## Putative oxidase (PA14_16360) in Pseudomonas aeruginosa

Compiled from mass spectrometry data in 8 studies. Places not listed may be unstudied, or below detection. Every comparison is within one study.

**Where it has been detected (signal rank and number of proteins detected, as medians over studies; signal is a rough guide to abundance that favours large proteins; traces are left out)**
pellicle biofilm; #640 of 1800 (1 study)
cultured cells; #1100 of 2600 (7 studies, 420 to 1700)

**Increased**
Pseudomonas aeruginosa UCBPP-PA14 cells in MOPS minimal medium; nutrient-replete growth vs 48 h nitrogen starvation: 2.9× (n=4)
Pseudomonas aeruginosa PA14 liquid cultures; 3 h vs 1 h of growth: 2× (n=4)